## rplV – Large ribosomal subunit protein uL22 in Pseudomonas putida

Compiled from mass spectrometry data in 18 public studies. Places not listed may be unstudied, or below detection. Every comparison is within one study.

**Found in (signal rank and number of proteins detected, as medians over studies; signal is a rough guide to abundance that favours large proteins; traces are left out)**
• cultured cells  no. 140 of 2000 (17 studies, middle half 110 to 210)

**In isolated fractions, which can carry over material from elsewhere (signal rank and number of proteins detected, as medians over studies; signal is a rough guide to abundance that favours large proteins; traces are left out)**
• cultured cells, membranes  no. 220 of 2400 (1 study)

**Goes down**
• membrane-enriched fraction of cultured Pseudomonas putida BIRD-1 ΔaepXVW mutant cells; 2-aminoethylphosphonate as sole phosphorus source vs low phosphate: 1.9× (n=3)
• engineered Pseudomonas putida KT2440 strain 2162 cells; gacA deletion vs parent strain: 1.7× (n=4)
• Pseudomonas putida KT2440 isoprenol-producing CRISPRi strains; CRISPRi of PP_0812, PP_0815 vs control strain: 2.2× (n=3)
• Pseudomonas putida KT2440 isoprenol-producing CRISPRi strains; CRISPRi of PP_0812, PP_1769 vs control strain: 1.7× (n=3)
• Pseudomonas putida KT2440 isoprenol-producing CRISPRi strains; CRISPRi of PP_0813, PP_0814 vs control strain: 1.5× (n=3)
• Pseudomonas putida KT2440 isoprenol-producing CRISPRi strains; CRISPRi of PP_0813, PP_0815, PP_1317 vs control strain: 2.1× (n=3)
• Pseudomonas putida KT2440 CRISPRi strains engineered for isoprenol production; CRISPRi PP_0368+PP_0751+PP_0812+PP_0815 vs control strain: 1.6× (n=3)
• Pseudomonas putida KT2440 CRISPRi strains engineered for isoprenol production; CRISPRi PP_0368+PP_0812+PP_0813+PP_0815 vs control strain: 1.6× (n=3)
• Pseudomonas putida KT2440 CRISPRi strains engineered for isoprenol production; CRISPRi PP_0368+PP_0812+PP_0815+PP_2136 vs control strain: 1.5× (n=3)
• Pseudomonas putida KT2440 CRISPRi strains engineered for isoprenol production; CRISPRi PP_0813+PP_0814+PP_0815 vs control strain: 2× (n=3)